# CBP/p300 acetyltransferase inhibitor A-485 in doxycycline-treated human A549 lung cancer cells with an NRF2 shRNA and a luciferase control: polar metabolites

A-485 is a selective inhibitor of the histone acetyltransferase activity of CBP and p300, coactivators that NRF2 and many other transcription factors use to acetylate chromatin at enhancers. A549 lung cancer cells carrying a doxycycline-inducible NRF2 shRNA and a luciferase control construct were given doxycycline and then 1 µM A-485 or DMSO for 24 h. Their polar metabolites were compared.

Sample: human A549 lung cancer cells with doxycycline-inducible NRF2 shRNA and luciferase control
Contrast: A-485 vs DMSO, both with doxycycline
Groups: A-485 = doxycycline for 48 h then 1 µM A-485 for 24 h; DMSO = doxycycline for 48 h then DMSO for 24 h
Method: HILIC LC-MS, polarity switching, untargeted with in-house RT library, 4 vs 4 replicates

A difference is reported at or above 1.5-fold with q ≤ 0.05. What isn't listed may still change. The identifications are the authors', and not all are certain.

Of 234 compounds compared, 12 were higher and 20 lower in “A-485” than in “DMSO”.

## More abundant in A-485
Orotic acid: 2.6-fold, 4/4 agree
Ser-Val: 2.2-fold, 4/4 agree
Orotidine: 2.1-fold, 4/4 agree
UDP-N-acetylglucosamine: 2-fold, 4/4 agree
gamma-Glutamylhistidine: 1.7-fold, 4/4 agree
Glycerophosphocholine: 1.7-fold, 4/4 agree
Glycocholic acid: 1.7-fold, 4/4 agree
N-Carboxyethyl-gamma-aminobutyric acid: 1.6-fold, 4/4 agree
Citrulline: 1.6-fold, 4/4 agree
2-Hydroxypalmitic acid: 1.6-fold, 4/4 agree
N-Acetylglutamine: 1.6-fold, 4/4 agree
N-Acetylmethionine: 1.5-fold, 4/4 agree

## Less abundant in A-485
N-Acetylputrescine: 5.4-fold, 4/4 agree
FMN: 1.8-fold, 4/4 agree
Sucrose or Maltose: 1.8-fold, 4/4 agree
Phosphoenolpyruvic acid: 1.8-fold, 4/4 agree
Glu-Cys: 1.6-fold, 4/4 agree
Trimethylamine N-oxide: 1.6-fold, 4/4 agree
Erythrose: 1.6-fold, 4/4 agree
Homoarginine: 1.6-fold, 4/4 agree
N8-Acetylspermidine: 1.6-fold, 4/4 agree
Leu-Gln: 1.6-fold, 4/4 agree
Dimethylxanthine: 1.6-fold, 4/4 agree
Phenyl sulfate: 1.6-fold, 4/4 agree
3-Methylpyruvic acid: 1.6-fold, 4/4 agree
Pro-hydroxyPro: 1.6-fold, 4/4 agree
Hexose: 1.6-fold, 4/4 agree
Glu-Lys: 1.6-fold, 4/4 agree
Thiamine: 1.6-fold, 4/4 agree
Glu-Leu: 1.6-fold, 4/4 agree
Asp-Lys: 1.5-fold, 4/4 agree
Phenylacetylglycine: 1.5-fold, 4/4 agree

Orotic acid and orotidine both rise, which suggests a slowdown at the final steps of de novo pyrimidine synthesis. Acetylated polyamines (N-acetylputrescine and N8-acetylspermidine) fall. Several of the smaller decreases involve compounds that probably come from the culture serum, such as methylxanthines, phenylacetylglycine and sucrose, and may reflect altered uptake or medium conditioning rather than the cells' own metabolism.